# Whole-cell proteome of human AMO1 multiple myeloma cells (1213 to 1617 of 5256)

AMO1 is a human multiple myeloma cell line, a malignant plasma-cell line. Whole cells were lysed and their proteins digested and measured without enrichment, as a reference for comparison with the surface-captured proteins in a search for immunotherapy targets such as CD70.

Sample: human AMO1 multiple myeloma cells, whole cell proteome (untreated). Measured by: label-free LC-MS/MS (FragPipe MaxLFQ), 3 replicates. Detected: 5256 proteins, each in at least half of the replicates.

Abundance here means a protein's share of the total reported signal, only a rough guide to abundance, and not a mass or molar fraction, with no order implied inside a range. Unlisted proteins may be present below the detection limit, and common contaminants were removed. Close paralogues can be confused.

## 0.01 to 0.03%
Symbol	Protein name
ABCF1	ATP-binding cassette sub-family F member 1
ABHD10	Palmitoyl-protein thioesterase ABHD10, mitochondrial
ACADS	Short-chain specific acyl-CoA dehydrogenase, mitochondrial
ACAT2	Acetyl-CoA acetyltransferase, cytosolic
ACO1	Cytoplasmic aconitate hydratase
ACOT13	Acyl-coenzyme A thioesterase 13
ACSL4	Long-chain-fatty-acid--CoA ligase 4
ACTR1A	Alpha-centractin
ACTR1B	Beta-centractin
ADGRE5	Adhesion G protein-coupled receptor E5
AGFG1	Arf-GAP domain and FG repeat-containing protein 1
AK3	GTP:AMP phosphotransferase AK3, mitochondrial
AKAP8	A-kinase anchor protein 8
AKR7A2	Aflatoxin B1 aldehyde reductase member 2
AKT1S1	Proline-rich AKT1 substrate 1
ALDH9A1	4-trimethylaminobutyraldehyde dehydrogenase
ALG9	Alpha-1,2-mannosyltransferase ALG9
ANXA7	Annexin A7
AP1B1	AP-1 complex subunit beta-1
AP2A1	AP-2 complex subunit alpha-1
ARF5	ADP-ribosylation factor 5
ARHGAP45	Rho GTPase-activating protein 45
ARPC4	Actin-related protein 2/3 complex subunit 4
ATAD3A	ATPase family AAA domain-containing protein 3A
ATG3	Ubiquitin-like-conjugating enzyme ATG3
ATXN2L	Ataxin-2-like protein
BAG1	BAG family molecular chaperone regulator 1
BASP1	Brain acid soluble protein 1
BAZ1B	Tyrosine-protein kinase BAZ1B
BCCIP	BRCA2 and CDKN1A-interacting protein
BCS1L	Mitochondrial chaperone BCS1
BLOC1S6	Biogenesis of lysosome-related organelles complex 1 subunit 6
BOD1L1	Biorientation of chromosomes in cell division protein 1-like 1
BUD13	BUD13 homolog
C11orf98	Uncharacterized protein C11orf98
C12orf57	Protein C10
CAD	Multifunctional protein CAD
CAMK1D	Calcium/calmodulin-dependent protein kinase type 1D
CAMK2D	Calcium/calmodulin-dependent protein kinase type II subunit delta
CAPG	Macrophage-capping protein
CAPZB	F-actin-capping protein subunit beta
CARS1	Cysteine--tRNA ligase, cytoplasmic
CASP8	Caspase-8
CAST	Calpastatin
CCAR1	Cell division cycle and apoptosis regulator protein 1
CCDC12	Coiled-coil domain-containing protein 12
CCDC43	Coiled-coil domain-containing protein 43
CD28	T-cell-specific surface glycoprotein CD28
CD2BP2	CD2 antigen cytoplasmic tail-binding protein 2
CDC5L	Cell division cycle 5-like protein
CGGBP1	CGG triplet repeat-binding protein 1
CHERP	Calcium homeostasis endoplasmic reticulum protein
CHID1	Chitinase domain-containing protein 1
CHMP4A	Charged multivesicular body protein 4a
CHORDC1	Cysteine and histidine-rich domain-containing protein 1
CHTOP	Chromatin target of PRMT1 protein
CIAPIN1	Anamorsin
CKAP2	Cytoskeleton-associated protein 2
CKAP5	Cytoskeleton-associated protein 5
CLGN	Calmegin
CMC2	COX assembly mitochondrial protein 2 homolog
CNOT3	CCR4-NOT transcription complex subunit 3
COA6	Cytochrome c oxidase assembly factor 6 homolog
COASY	Bifunctional coenzyme A synthase
COPS2	COP9 signalosome complex subunit 2
COPS3	COP9 signalosome complex subunit 3
COPS4	COP9 signalosome complex subunit 4
COPS7B	COP9 signalosome complex subunit 7b
COPZ1	Coatomer subunit zeta-1
COX7C	Cytochrome c oxidase subunit 7C, mitochondrial
CPSF7	Cleavage and polyadenylation specificity factor subunit 7
CRACR2A	EF-hand calcium-binding domain-containing protein 4B
CSNK2B	Casein kinase II subunit beta
CTNNBL1	Beta-catenin-like protein 1
CTPS1	CTP synthase 1
CTSB	Cathepsin B
CUL2	Cullin-2
CUL3	Cullin-3
CUL4A	Cullin-4A
CUTA	Protein CutA
CYB5A	Cytochrome b5
CYB5R3	NADH-cytochrome b5 reductase 3
CYBB	NADPH oxidase 2
CYFIP2	Cytoplasmic FMR1-interacting protein 2
CYRIB	CYFIP-related Rac1 interactor B
CZIB	CXXC motif containing zinc binding protein
DARS2	Aspartate--tRNA ligase, mitochondrial
DBT	Lipoamide acyltransferase component of branched-chain alpha-keto acid dehydrogenase complex, mitochondrial
DCUN1D1	DCN1-like protein 1
DECR1	2,4-dienoyl-CoA reductase [(3E)-enoyl-CoA-producing], mitochondrial
DEK	Protein DEK
DFFA	DNA fragmentation factor subunit alpha
DIABLO	Diablo IAP-binding mitochondrial protein
DIS3	Exosome complex exonuclease RRP44
DNAJA1	DnaJ homolog subfamily A member 1
DNAJC3	DnaJ homolog subfamily C member 3
DNM1L	Dynamin-1-like protein
DNMT1	DNA (cytosine-5)-methyltransferase 1
DPF2	Zinc finger protein ubi-d4
DPP7	Dipeptidyl peptidase 2
DR1	Protein Dr1
DTYMK	Thymidylate kinase
DYNC1I2	Cytoplasmic dynein 1 intermediate chain 2
DYNLL1	Dynein light chain 1, cytoplasmic
EBP	3-beta-hydroxysteroid-Delta(8),Delta(7)-isomerase
ECI2	Enoyl-CoA delta isomerase 2
EIF3D	Eukaryotic translation initiation factor 3 subunit D
EIF3E	Eukaryotic translation initiation factor 3 subunit E
EIF3L	Eukaryotic translation initiation factor 3 subunit L
ELAC2	Zinc phosphodiesterase ELAC protein 2
EMC1	ER membrane protein complex subunit 1
EMP3	Epithelial membrane protein 3
ENPP4	Bis(5'-adenosyl)-triphosphatase ENPP4
EPB41	Protein 4.1
EPS8L2	Epidermal growth factor receptor kinase substrate 8-like protein 2
EVI2A	Protein EVI2A
EXOG	Nuclease EXOG, mitochondrial
FABP6	Gastrotropin
FAF2	FAS-associated factor 2
FAM120A	Constitutive coactivator of PPAR-gamma-like protein 1
FAM50A	Protein FAM50A
FAM98B	Protein FAM98B
FECH	Ferrochelatase, mitochondrial
FKBP5	Peptidyl-prolyl cis-trans isomerase FKBP5
FOXO3	Forkhead box protein O3
FTSJ3	pre-rRNA 2'-O-ribose RNA methyltransferase FTSJ3
FXN	Frataxin, mitochondrial
FXR1	RNA-binding protein FXR1
G3BP2	Ras GTPase-activating protein-binding protein 2
G6PD	Glucose-6-phosphate 1-dehydrogenase
GAA	Lysosomal alpha-glucosidase
GAGE7	G antigen 7
GALK1	Galactokinase
GALK2	N-acetylgalactosamine kinase
GBF1	Golgi-specific brefeldin A-resistance guanine nucleotide exchange factor 1
GCDH	Glutaryl-CoA dehydrogenase, mitochondrial
GFM1	Elongation factor G, mitochondrial
GGA1	ADP-ribosylation factor-binding protein GGA1
GH1	Somatotropin
GHITM	Growth hormone-inducible transmembrane protein
GMPS	GMP synthase [glutamine-hydrolyzing]
GNL3	Guanine nucleotide-binding protein-like 3
GNPDA1	Glucosamine-6-phosphate deaminase 1
GOLM2	Protein GOLM2
GPX1	Glutathione peroxidase 1
GSS	Glutathione synthetase
GSTO1	Glutathione S-transferase omega-1
GTF2F2	General transcription factor IIF subunit 2
GTPBP4	GTP-binding protein 4
H3-3A	Histone H3.3
H3C1	Histone H3.1
HBS1L	HBS1-like protein
HCFC1	Host cell factor 1
HDAC1	Histone deacetylase 1
HEBP2	Heme-binding protein 2
HIBADH	3-hydroxyisobutyrate dehydrogenase, mitochondrial
HLA-H	Putative HLA class I histocompatibility antigen, alpha chain H
HMBS	Porphobilinogen deaminase
HMGN5	High mobility group nucleosome-binding domain-containing protein 5
HOOK3	Protein Hook homolog 3
HPCAL1	Hippocalcin-like protein 1
HSBP1	Heat shock factor-binding protein 1
HUWE1	E3 ubiquitin-protein ligase HUWE1
IDH1	Isocitrate dehydrogenase [NADP] cytoplasmic
IDH2	Isocitrate dehydrogenase [NADP], mitochondrial
IDH3G	Isocitrate dehydrogenase [NAD] subunit gamma, mitochondrial
IGF2R	Cation-independent mannose-6-phosphate receptor
IK	Protein Red
IQGAP2	Ras GTPase-activating-like protein IQGAP2
ISY1	Pre-mRNA-splicing factor ISY1 homolog
ITPA	Inosine triphosphate pyrophosphatase
JPT1	Jupiter microtubule associated homolog 1
JPT2	Jupiter microtubule associated homolog 2
KPNA4	Importin subunit alpha-3
LARP7	La-related protein 7
LETM1	Mitochondrial proton/calcium exchanger protein
LLPH	Protein LLP homolog
LNPEP	Leucyl-cystinyl aminopeptidase
LPXN	Leupaxin
LSM1	U6 snRNA-associated Sm-like protein LSm1
LSM2	U6 snRNA-associated Sm-like protein LSm2
LSM3	U6 snRNA-associated Sm-like protein LSm3
LSM6	U6 snRNA-associated Sm-like protein LSm6
LYPLA2	Acyl-protein thioesterase 2
MAGEB2	Melanoma-associated antigen B2
MAIP1	m-AAA protease-interacting protein 1, mitochondrial
MAN1A1	Mannosyl-oligosaccharide 1,2-alpha-mannosidase IA
MAP2K1	Dual specificity mitogen-activated protein kinase kinase 1
MAT2B	Methionine adenosyltransferase 2 subunit beta
MBD2	Methyl-CpG-binding domain protein 2
MCTS1	Malignant T-cell-amplified sequence 1
MEF2C	Myocyte-specific enhancer factor 2C
METTL3	N(6)-adenosine-methyltransferase catalytic subunit METTL3
MFGE8	Lactadherin
MKI67	Proliferation marker protein Ki-67
MMAB	Corrinoid adenosyltransferase MMAB
MRPL10	Large ribosomal subunit protein uL10m
MRPL19	Large ribosomal subunit protein bL19m
MRPL50	Large ribosomal subunit protein mL50
MRPS22	Small ribosomal subunit protein mS22
MTAP	S-methyl-5'-thioadenosine phosphorylase
MTCH2	Mitochondrial carrier homolog 2
MTIF2	Translation initiation factor IF-2, mitochondrial
MTREX	Exosome RNA helicase MTR4
MVD	Diphosphomevalonate decarboxylase
MYH10	Myosin-10
MYO1G	Unconventional myosin-Ig
NAA15	N-alpha-acetyltransferase 15, NatA auxiliary subunit
NAGK	N-acetyl-D-glucosamine kinase
NAPA	Alpha-soluble NSF attachment protein
NAT10	RNA cytidine acetyltransferase
NCLN	BOS complex subunit NCLN
NCSTN	Nicastrin
NDUFA10	NADH dehydrogenase [ubiquinone] 1 alpha subcomplex subunit 10, mitochondrial
NDUFA12	NADH dehydrogenase [ubiquinone] 1 alpha subcomplex subunit 12
NDUFA6	NADH dehydrogenase [ubiquinone] 1 alpha subcomplex subunit 6
NDUFAF5	Arginine-hydroxylase NDUFAF5, mitochondrial
NDUFB3	NADH dehydrogenase [ubiquinone] 1 beta subcomplex subunit 3
NDUFB5	NADH dehydrogenase [ubiquinone] 1 beta subcomplex subunit 5, mitochondrial
NDUFB7	NADH dehydrogenase [ubiquinone] 1 beta subcomplex subunit 7
NELFCD	Negative elongation factor C/D
NFYA	Nuclear transcription factor Y subunit alpha
NFYB	Nuclear transcription factor Y subunit beta
NIPSNAP1	Protein NipSnap homolog 1
NIT2	Omega-amidase NIT2
NMT1	Glycylpeptide N-tetradecanoyltransferase 1
NOP2	28S rRNA (cytosine(4447)-C(5))-methyltransferase
NPLOC4	Nuclear protein localization protein 4 homolog
NUCKS1	Nuclear ubiquitous casein and cyclin-dependent kinase substrate 1
NUDCD1	NudC domain-containing protein 1
NUP153	Nuclear pore complex protein Nup153
NUP188	Nucleoporin NUP188
NUP50	Nuclear pore complex protein Nup50
OCIAD2	OCIA domain-containing protein 2
OS9	Protein OS-9
OSTF1	Osteoclast-stimulating factor 1
OXSR1	Serine/threonine-protein kinase OSR1
PAK2	Serine/threonine-protein kinase PAK 2
PBDC1	Protein PBDC1
PCCA	Propionyl-CoA carboxylase alpha chain, mitochondrial
PCCB	Propionyl-CoA carboxylase beta chain, mitochondrial
PDCD10	Programmed cell death protein 10
PDK1	[Pyruvate dehydrogenase (acetyl-transferring)] kinase isozyme 1, mitochondrial
PDS5B	Sister chromatid cohesion protein PDS5 homolog B
PEF1	Peflin
PELP1	Proline-, glutamic acid- and leucine-rich protein 1
PFDN1	Prefoldin subunit 1
PGAM5	Serine/threonine-protein phosphatase PGAM5, mitochondrial
PGLS	6-phosphogluconolactonase
PGM1	Phosphoglucomutase-1
PGM2	Phosphopentomutase
PGPEP1	Pyroglutamyl-peptidase 1
PHPT1	14 kDa phosphohistidine phosphatase
PITRM1	Presequence protease, mitochondrial
PMPCA	Mitochondrial-processing peptidase subunit alpha
PMPCB	Mitochondrial-processing peptidase subunit beta
PODXL	Podocalyxin
POLDIP2	Polymerase delta-interacting protein 2
POLR1C	DNA-directed RNA polymerases I and III subunit RPAC1
POLR2B	DNA-directed RNA polymerase II subunit RPB2
POLR2E	DNA-directed RNA polymerases I, II, and III subunit RPABC1
POLR2M	DNA-directed RNA polymerase II subunit GRINL1A
POU2AF1	POU domain class 2-associating factor 1
PPAT	Amidophosphoribosyltransferase
PPID	Peptidyl-prolyl cis-trans isomerase D
PPP1CA	Serine/threonine-protein phosphatase PP1-alpha catalytic subunit
PPP1R7	Protein phosphatase 1 regulatory subunit 7
PPP1R8	Nuclear inhibitor of protein phosphatase 1
PPP1R9B	Neurabin-2
PPP2CB	Serine/threonine-protein phosphatase 2A catalytic subunit beta isoform
PPP5C	Serine/threonine-protein phosphatase 5
PQBP1	Polyglutamine-binding protein 1
PRKACA	cAMP-dependent protein kinase catalytic subunit alpha
PRKAR1A	cAMP-dependent protein kinase type I-alpha regulatory subunit
PRKAR2A	cAMP-dependent protein kinase type II-alpha regulatory subunit
PRPF3	U4/U6 small nuclear ribonucleoprotein Prp3
PSMB5	Proteasome subunit beta type-5
PSMB9	Proteasome subunit beta type-9
PSMD9	26S proteasome non-ATPase regulatory subunit 9
PSMF1	Proteasome inhibitor PI31 subunit
PTRH2	Peptidyl-tRNA hydrolase 2, mitochondrial
PURA	Transcriptional activator protein Pur-alpha
PYGB	Glycogen phosphorylase, brain form
QSOX2	Sulfhydryl oxidase 2
RAB2A	Ras-related protein Rab-2A
RAB8A	Ras-related protein Rab-8A
RAC1	Ras-related C3 botulinum toxin substrate 1
RAD21	Double-strand-break repair protein rad21 homolog
RANBP3	Ran-binding protein 3
RBM14	RNA-binding protein 14
RCN2	Reticulocalbin-2
REXO2	Oligoribonuclease, mitochondrial
RFC4	Replication factor C subunit 4
RIDA	2-iminobutanoate/2-iminopropanoate deaminase
RIOX2	Ribosomal oxygenase 2
RNASEH2A	Ribonuclease H2 subunit A
RNASEH2B	Ribonuclease H2 subunit B
RNASEH2C	Ribonuclease H2 subunit C
RNMT	mRNA cap guanine-N(7) methyltransferase
RPA2	Replication protein A 32 kDa subunit
RPE	Ribulose-phosphate 3-epimerase
RPL36AL	Ribosomal protein eL42-like
RPL37A	Large ribosomal subunit protein eL43
RPRD1B	Regulation of nuclear pre-mRNA domain-containing protein 1B
RRAGC	Ras-related GTP-binding protein C
RRP9	U3 small nucleolar RNA-interacting protein 2
RTN3	Reticulon-3
RTN4	Reticulon-4
RWDD1	RWD domain-containing protein 1
SAR1A	Small COPII coat GTPase SAR1A
SARS2	Serine--tRNA ligase, mitochondrial
SART1	U4/U6.U5 tri-snRNP-associated protein 1
SART3	Spliceosome associated factor 3, U4/U6 recycling protein
SCAF11	Protein SCAF11
SCAF4	SR-related and CTD-associated factor 4
SCAMP2	Secretory carrier-associated membrane protein 2
SCO1	Protein SCO1 homolog, mitochondrial
SCP2	Sterol carrier protein 2
SDF4	45 kDa calcium-binding protein
SEC11A	Signal peptidase complex catalytic subunit SEC11A
SEC24C	Protein transport protein Sec24C
SEC31A	Protein transport protein Sec31A
SEC61A1	Protein transport protein Sec61 subunit alpha isoform 1
SELENOF	Selenoprotein F
SELENOH	Selenoprotein H
SETD7	Histone-lysine N-methyltransferase SETD7
SLC1A4	Neutral amino acid transporter A
SLC25A42	Mitochondrial coenzyme A transporter SLC25A42
SLC2A3	Solute carrier family 2, facilitated glucose transporter member 3
SLC7A1	High affinity cationic amino acid transporter 1
SMAP	Small acidic protein
SMARCA2	SWI/SNF-related matrix-associated actin-dependent regulator of chromatin subfamily A member 2
SMARCA5	SWI/SNF-related matrix-associated actin-dependent regulator of chromatin subfamily A member 5
SMC1A	Structural maintenance of chromosomes protein 1A
SMC2	Structural maintenance of chromosomes protein 2
SMCHD1	Structural maintenance of chromosomes flexible hinge domain-containing protein 1
SNAP23	Synaptosomal-associated protein 23
SNRPB2	U2 small nuclear ribonucleoprotein B''
SNX12	Sorting nexin-12
SP3	Transcription factor Sp3
SQSTM1	Sequestosome-1
SRP68	Signal recognition particle subunit SRP68
STAG2	Cohesin subunit SA-2
STAM	Signal transducing adapter molecule 1
STAT1	Signal transducer and activator of transcription 1-alpha/beta
STAT2	Signal transducer and activator of transcription 2
STS	Steryl-sulfatase
SUGT1	Protein SGT1 homolog
SUN2	SUN domain-containing protein 2
SYMPK	Symplekin
SYNGR2	Synaptogyrin-2
TARS2	Threonine--tRNA ligase, mitochondrial
TBL2	Transducin beta-like protein 2
TCERG1	Transcription elongation regulator 1
TERF2IP	Telomeric repeat-binding factor 2-interacting protein 1
TES	Testin
THOC1	THO complex subunit 1
THYN1	Thymocyte nuclear protein 1
TIAL1	Nucleolysin TIAR
TIFA	TRAF-interacting protein with FHA domain-containing protein A
TIGAR	Fructose-2,6-bisphosphatase TIGAR
TIMM13	Mitochondrial import inner membrane translocase subunit Tim13
TM9SF4	Transmembrane 9 superfamily member 4
TMED3	Transmembrane emp24 domain-containing protein 3
TMEM43	Transmembrane protein 43
TMX3	Protein disulfide-isomerase TMX3
TNPO1	Transportin-1
TOR1AIP1	Torsin-1A-interacting protein 1
TPP1	Tripeptidyl-peptidase 1
TSN	Translin
TSR1	Pre-rRNA-processing protein TSR1 homolog
TST	Thiosulfate sulfurtransferase
TSTD1	Thiosulfate:glutathione sulfurtransferase
TTC1	Tetratricopeptide repeat protein 1
U2SURP	U2 snRNP-associated SURP motif-containing protein
UBA3	NEDD8-activating enzyme E1 catalytic subunit
UBE2G1	Ubiquitin-conjugating enzyme E2 G1
UBE2K	Ubiquitin-conjugating enzyme E2 K
UBE2M	NEDD8-conjugating enzyme Ubc12
UBLCP1	Ubiquitin-like domain-containing CTD phosphatase 1
UBQLN4	Ubiquilin-4
UBR4	E3 ubiquitin-protein ligase UBR4
UBXN1	UBX domain-containing protein 1
UCHL5	Ubiquitin carboxyl-terminal hydrolase isozyme L5
UFL1	E3 UFM1-protein ligase 1
UPF1	Regulator of nonsense transcripts 1
UQCC2	Ubiquinol-cytochrome c reductase complex assembly factor 2
UQCRQ	Cytochrome b-c1 complex subunit 8
USP39	Ubiquitin carboxyl-terminal hydrolase 39
UTP15	U3 small nucleolar RNA-associated protein 15 homolog
VAMP3	Vesicle-associated membrane protein 3
VMA21	Vacuolar ATPase assembly integral membrane protein VMA21
VMP1	Vacuole membrane protein 1
VPS4A	Vacuolar protein sorting-associated protein 4A
WASF2	Actin-binding protein WASF2
WBP11	WW domain-binding protein 11
WDR18	WD repeat-containing protein 18
WDR70	WD repeat-containing protein 70
WDR82	WD repeat-containing protein 82
XPNPEP1	Xaa-Pro aminopeptidase 1
XRN2	5'-3' exoribonuclease 2
YLPM1	YLP motif-containing protein 1
ZNF638	Zinc finger protein 638
ZPR1	Zinc finger protein ZPR1
ZRANB2	Zinc finger Ran-binding domain-containing protein 2